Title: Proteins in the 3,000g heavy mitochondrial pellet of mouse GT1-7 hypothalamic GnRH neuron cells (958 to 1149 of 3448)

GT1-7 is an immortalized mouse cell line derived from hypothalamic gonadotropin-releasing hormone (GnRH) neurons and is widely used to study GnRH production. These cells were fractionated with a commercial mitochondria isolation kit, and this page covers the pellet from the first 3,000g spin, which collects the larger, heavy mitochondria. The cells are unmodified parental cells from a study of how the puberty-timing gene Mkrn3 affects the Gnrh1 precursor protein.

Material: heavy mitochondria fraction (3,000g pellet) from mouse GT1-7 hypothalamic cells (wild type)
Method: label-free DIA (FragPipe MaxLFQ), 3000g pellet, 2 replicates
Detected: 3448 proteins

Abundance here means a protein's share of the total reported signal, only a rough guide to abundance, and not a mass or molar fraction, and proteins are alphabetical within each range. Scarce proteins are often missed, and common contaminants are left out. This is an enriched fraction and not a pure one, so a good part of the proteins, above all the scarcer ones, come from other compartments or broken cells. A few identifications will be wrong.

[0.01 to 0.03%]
Gene	Protein name	Usual location
Aars1	Alanine--tRNA ligase, cytoplasmic	cytoplasm and nucleus
Abcf1	ATP-binding cassette sub-family F member 1	cytoplasm and nucleus
Abhd12	Lysophosphatidylserine lipase ABHD12	endoplasmic reticulum and mitochondrion
Acaa2	3-ketoacyl-CoA thiolase, mitochondrial	mitochondrion
Acad9	Complex I assembly factor ACAD9, mitochondrial	mitochondrion
Acadsb	Short/branched chain specific acyl-CoA dehydrogenase, mitochondrial	mitochondrion
Acsl4	Long-chain-fatty-acid--CoA ligase 4	mitochondrion and peroxisome
Add3	Gamma-adducin	cytoplasm and cytoskeleton
Agfg1	Arf-GAP domain and FG repeat-containing protein 1	nucleus and cytoplasmic vesicle
Agps	Alkyldihydroxyacetonephosphate synthase, peroxisomal	peroxisome
Ak3	GTP:AMP phosphotransferase AK3, mitochondrial	mitochondrion
Ano6	Anoctamin-6	cell membrane
Ap1m1	AP-1 complex subunit mu-1	Golgi and cytoplasmic vesicle
Appl1	DCC-interacting protein 13-alpha	early endosome membrane and nucleus
Armc1	Armadillo repeat-containing protein 1	cytoplasm and mitochondrion
Armc10	Armadillo repeat-containing protein 10	endoplasmic reticulum and mitochondrion
Arpc2	Actin-related protein 2/3 complex subunit 2	cytoplasm and cytoskeleton
Arpc3	Actin-related protein 2/3 complex subunit 3	cytoplasm and cytoskeleton
Arpc5	Actin-related protein 2/3 complex subunit 5	cytoplasm and cytoskeleton
Arpc5l	Actin-related protein 2/3 complex subunit 5-like protein	cytoplasm and cytoskeleton
Asah1	Acid ceramidase	lysosome and secreted
Atp13a1	Endoplasmic reticulum transmembrane helix translocase	endoplasmic reticulum
Atp1a4	Sodium/potassium-transporting ATPase subunit alpha-4	cell membrane
Atp6v1c1	V-type proton ATPase subunit C 1	cytoplasmic vesicle and secretory vesicle
Atp6v1f	V-type proton ATPase subunit F	cytoplasmic vesicle and secretory vesicle
Atp6v1h	V-type proton ATPase subunit H	cytoplasmic vesicle and clathrin-coated vesicle membrane
Atraid	All-trans retinoic acid-induced differentiation factor	nucleus and cell membrane
Atxn2l	Ataxin-2-like protein	membrane and cytoplasm
Bad	Bcl2-associated agonist of cell death	mitochondrion and cytoplasm
Bak1	Bcl-2 homologous antagonist/killer	mitochondrion
Banf1	Barrier-to-autointegration factor	nucleus and chromosome
Bclaf1	Bcl-2-associated transcription factor 1	cytoplasm and nucleus
Bst2	Bone marrow stromal antigen 2	Golgi and cell membrane
Cand1	Cullin-associated NEDD8-dissociated protein 1	cytoplasm and nucleus
Cd44	CD44 antigen	cell membrane and cell projection
Cdc37	Hsp90 co-chaperone Cdc37	cytoplasm
Cdv3	Protein CDV3	cytoplasm
Cnpy2	Protein canopy homolog 2	endoplasmic reticulum
Cnpy4	Protein canopy homolog 4	secreted
Col4a1	Collagen alpha-1(IV) chain	secreted and extracellular space
Comt	Catechol O-methyltransferase	cytoplasm and cell membrane
Cope	Coatomer subunit epsilon	cytoplasm and Golgi
Cox17	Cytochrome c oxidase copper chaperone	mitochondrion and cytoplasm
Ctsa	Lysosomal protective protein	lysosome
Ctsb	Cathepsin B	lysosome and melanosome
Dag1	Dystroglycan 1	secreted and extracellular space
Dbnl	Drebrin-like protein	cytoplasm and cytoskeleton
Dctn1	Dynactin subunit 1	cytoplasm and cytoskeleton
Dctn2	Dynactin subunit 2	cytoplasm and cytoskeleton
Ddah2	Putative hydrolase DDAH2	cytoplasm and mitochondrion
Ddrgk1	DDRGK domain-containing protein 1	endoplasmic reticulum
Dhrs1	Dehydrogenase/reductase SDR family member 1	endoplasmic reticulum
Dhrs4	Dehydrogenase/reductase SDR family member 4	peroxisome
Dipk2a	Divergent protein kinase domain 2A	Golgi and cytoplasmic vesicle
Dnajb11	DnaJ homolog subfamily B member 11	endoplasmic reticulum
Dnajc10	DnaJ homolog subfamily C member 10	endoplasmic reticulum
Dnajc11	DnaJ homolog subfamily C member 11	mitochondrion
Dnajc3	DnaJ homolog subfamily C member 3	endoplasmic reticulum
Dnajc8	DnaJ homolog subfamily C member 8	nucleus
Dnm2	Dynamin-2	cytoplasm and cytoskeleton
Dock7	Dedicator of cytokinesis protein 7	cell projection and axon
Eci1	Enoyl-CoA delta isomerase 1, mitochondrial	mitochondrion
Eif3e	Eukaryotic translation initiation factor 3 subunit E	cytoplasm and nucleus
Eif3k	Eukaryotic translation initiation factor 3 subunit K	nucleus and cytoplasm
Eif4g2	Eukaryotic translation initiation factor 4 gamma 2	
Eif4h	Eukaryotic translation initiation factor 4H	cytoplasm and perinuclear region
Eif5	Eukaryotic translation initiation factor 5	cytoplasm
Elob	Elongin-B	nucleus
Emc4	ER membrane protein complex subunit 4	endoplasmic reticulum
Enah	Protein enabled homolog	cytoplasm and cytoskeleton
Epb41l1	Band 4.1-like protein 1	cytoplasm and cytoskeleton
Eprs1	Bifunctional glutamate/proline--tRNA ligase	cytoplasm and cytosol
Eps15l1	Epidermal growth factor receptor substrate 15-like 1	cell membrane and nucleus
Erlin1	Erlin-1	endoplasmic reticulum
Etf1	Eukaryotic peptide chain release factor subunit 1	cytoplasm
Fabp5	Fatty acid-binding protein 5	cytoplasm and nucleus
Fam114a1	Protein Noxp20	cytoplasm
Fam241b	Protein FAM241B	membrane
Fkbp4	Peptidyl-prolyl cis-trans isomerase FKBP4	cytoplasm and cytosol
Folr1	Folate receptor alpha	cell membrane and apical cell membrane
Fyco1	FYVE and coiled-coil domain-containing protein 1	cytoplasmic vesicle and autophagosome
Galc	Galactocerebrosidase	lysosome
Gk	Glycerol kinase	mitochondrion and nucleus
Glce	D-glucuronyl C5-epimerase	Golgi
Glmp	Glycosylated lysosomal membrane protein	lysosome
Gnao1	Guanine nucleotide-binding protein G(o) subunit alpha	cell membrane and membrane
Golga5	Golgin subfamily A member 5	Golgi
Golt1b	Vesicle transport protein GOT1B	Golgi
Gsk3b	Glycogen synthase kinase-3 beta	cytoplasm and nucleus
Hax1	HCLS1-associated protein X-1	mitochondrion and endoplasmic reticulum
Hmgcl	Hydroxymethylglutaryl-CoA lyase, mitochondrial	mitochondrion and peroxisome
Hnrnpul1	Heterogeneous nuclear ribonucleoprotein U-like protein 1	nucleus
Ilk	Scaffold protein ILK	cell junction and focal adhesion
Irgm1	Immunity-related GTPase family M protein 1	Golgi and cell membrane
Kars1	Lysine--tRNA ligase	cytoplasm and cytosol
Kpna2	Importin subunit alpha-1	cytoplasm and nucleus
Lactb	Serine beta-lactamase-like protein LACTB, mitochondrial	mitochondrion
Lamp1	Lysosome-associated membrane glycoprotein 1	lysosome and endosome membrane
Lamtor4	Ragulator complex protein LAMTOR4	lysosome
Map1b	Microtubule-associated protein 1B	cytoplasm and cytoskeleton
Map7d1	MAP7 domain-containing protein 1	cytoplasm and cytoskeleton
Mavs	Mitochondrial antiviral-signaling protein	mitochondrion and peroxisome
Mbnl1	Muscleblind-like protein 1	nucleus and cytoplasm
Mcu	Calcium uniporter protein, mitochondrial	mitochondrion
Mesd	LRP chaperone MESD	endoplasmic reticulum
Mfsd1	Lysosomal dipeptide transporter MFSD1	lysosome
Mmgt1	ER membrane protein complex subunit 5	endoplasmic reticulum and Golgi
Mpc1	Mitochondrial pyruvate carrier 1	mitochondrion
Mrpl11	Large ribosomal subunit protein uL11m	mitochondrion
Mrpl18	Large ribosomal subunit protein uL18m	mitochondrion
Mrps18c	Small ribosomal subunit protein bS18m	mitochondrion
Mrps23	Small ribosomal subunit protein mS23	mitochondrion
Mrps28	Small ribosomal subunit protein bS1m	mitochondrion
Mtx1	Metaxin-1	mitochondrion
Mydgf	Myeloid-derived growth factor	secreted and endoplasmic reticulum
Myo18a	Unconventional myosin-XVIIIa	Golgi and cytoplasm
Myo6	Unconventional myosin-VI	Golgi and nucleus
Ndufb3	NADH dehydrogenase [ubiquinone] 1 beta subcomplex subunit 3	mitochondrion
Ndufs3	NADH dehydrogenase [ubiquinone] iron-sulfur protein 3, mitochondrial	mitochondrion
Ndufs4	NADH dehydrogenase [ubiquinone] iron-sulfur protein 4, mitochondrial	mitochondrion
Ndufv2	NADH dehydrogenase [ubiquinone] flavoprotein 2, mitochondrial	mitochondrion
Necap2	Adaptin ear-binding coat-associated protein 2	cytoplasmic vesicle and clathrin-coated vesicle membrane
Nisch	Nischarin	cell membrane and cytoplasm
Nudc	Nuclear migration protein nudC	cytoplasm and cytoskeleton
Osbp	Oxysterol-binding protein 1	cytoplasm and cytosol
Osbpl8	Oxysterol-binding protein-related protein 8	endoplasmic reticulum and nucleus
Pc	Pyruvate carboxylase, mitochondrial	mitochondrion
Pdap1	28 kDa heat- and acid-stable phosphoprotein	
Pex11b	Peroxisomal membrane protein 11B	peroxisome
Pnkd	Probable thioesterase PNKD	cell membrane and mitochondrion
Ppp1r18	Phostensin	cytoplasm and cytoskeleton
Prdx3	Thioredoxin-dependent peroxide reductase, mitochondrial	mitochondrion and cytoplasm
Preb	Guanine nucleotide-exchange factor SEC12	endoplasmic reticulum and nucleus
Prkcsh	Glucosidase 2 subunit beta	endoplasmic reticulum
Prkra	Interferon-inducible double-stranded RNA-dependent protein kinase activator A	cytoplasm and perinuclear region
Prps2	Ribose-phosphate pyrophosphokinase 2	
Psma3	Proteasome subunit alpha type-3	cytoplasm and nucleus
Psma4	Proteasome subunit alpha type-4	cytoplasm and nucleus
Psmb1	Proteasome subunit beta type-1	cytoplasm and nucleus
Psmc5	26S proteasome regulatory subunit 8	cytoplasm and nucleus
Psmd1	26S proteasome non-ATPase regulatory subunit 1	
Psmd3	26S proteasome non-ATPase regulatory subunit 3	
Psmd4	26S proteasome non-ATPase regulatory subunit 4	
Ptgfrn	Prostaglandin F2 receptor negative regulator	endoplasmic reticulum and Golgi
Ptpn1	Tyrosine-protein phosphatase non-receptor type 1	endoplasmic reticulum
Ptrh1	Probable peptidyl-tRNA hydrolase	
Pycr1	Pyrroline-5-carboxylate reductase 1, mitochondrial	mitochondrion
Pym1	Partner of Y14 and mago	cytoplasm and nucleus
Qars1	Glutamine--tRNA ligase	cytoplasm and cytosol
Qki	KH domain-containing RNA-binding protein QKI	cytoplasm and nucleus
Rab5b	Ras-related protein Rab-5B	cell membrane and early endosome membrane
Raet1e	Retinoic acid early-inducible protein 1-epsilon	cell membrane
Rangap1	Ran GTPase-activating protein 1	cytoplasm and nucleus
Rap1a	Ras-related protein Rap-1A	cell membrane and cell junction
Rdh11	Retinol dehydrogenase 11	endoplasmic reticulum
Rfc3	Replication factor C subunit 3	nucleus
Rhob	Rho-related GTP-binding protein RhoB	late endosome membrane and cell membrane
Rhot2	Mitochondrial Rho GTPase 2	mitochondrion
Rpa1	Replication protein A 70 kDa DNA-binding subunit	nucleus and pml body
Rpa3	Replication protein A 14 kDa subunit	nucleus
Rps9	Small ribosomal subunit protein uS4	cytoplasm and nucleus
Ruvbl2	RuvB-like 2	nucleus and nucleoplasm
Samhd1	Deoxynucleoside triphosphate triphosphohydrolase SAMHD1	nucleus and chromosome
Sars1	Serine--tRNA ligase, cytoplasmic	cytoplasm and nucleus
Scarb2	Lysosome membrane protein 2	lysosome
Sccpdh	Saccharopine dehydrogenase-like oxidoreductase	
Sec23ip	SEC23-interacting protein	cytoplasmic vesicle and copii-coated vesicle membrane
Sec63	Translocation protein SEC63 homolog	endoplasmic reticulum
Slc25a22	Mitochondrial glutamate carrier 1	mitochondrion
Slc27a3	Long-chain fatty acid transport protein 3	mitochondrion
Slc27a4	Long-chain fatty acid transport protein 4	endoplasmic reticulum
Snrpd1	Small nuclear ribonucleoprotein Sm D1	cytoplasm and cytosol
Snta1	Alpha-1-syntrophin	cell membrane and sarcolemma
Snx12	Sorting nexin-12	membrane
Snx2	Sorting nexin-2	early endosome membrane and cell projection
Snx4	Sorting nexin-4	early endosome and early endosome membrane
Specc1	Cytospin-B	nucleus and membrane
Sqor	Sulfide:quinone oxidoreductase, mitochondrial	mitochondrion
Srp14	Signal recognition particle 14 kDa protein	cytoplasm
Srrt	Serrate RNA effector molecule homolog	nucleus and nucleoplasm
Srsf1	Serine/arginine-rich splicing factor 1	cytoplasm and nucleus
Srsf5	Serine/arginine-rich splicing factor 5	nucleus
Srsf7	Serine/arginine-rich splicing factor 7	nucleus and cytoplasm
Stt3a	Dolichyl-diphosphooligosaccharide--protein glycosyltransferase subunit STT3A	endoplasmic reticulum
Tmem41b	Transmembrane protein 41B	endoplasmic reticulum and endomembrane system
Tmlhe	Trimethyllysine dioxygenase, mitochondrial	mitochondrion
Tpst1	Protein-tyrosine sulfotransferase 1	Golgi
Ubqln1	Ubiquilin-1	nucleus and cytoplasm
Vps26a	Vacuolar protein sorting-associated protein 26A	cytoplasm and endosome membrane
Vwa8	von Willebrand factor A domain-containing protein 8	mitochondrion
Yipf3	Protein YIPF3	cell membrane and Golgi
Znf598	E3 ubiquitin-protein ligase ZNF598	cytoplasm and cytosol